# Homo sapiens SLC17A3 (Sodium-dependent phosphate transport protein 4) [O00476]

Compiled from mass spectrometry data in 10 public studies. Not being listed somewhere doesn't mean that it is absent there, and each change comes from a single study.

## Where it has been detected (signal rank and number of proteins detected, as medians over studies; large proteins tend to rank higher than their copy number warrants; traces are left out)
* kidney tubules  #240 of 5000 (1 study)
* kidney  #1100 of 3800 (4 studies, 750 to 1800)
* kidney cortex  #1400 of 4600 (2 studies, 1300 to 1600)
* glomeruli  #2000 of 3400 (2 studies, 350 to 3700)
* kidney tubulointerstitium  #4200 of 6800 (1 study)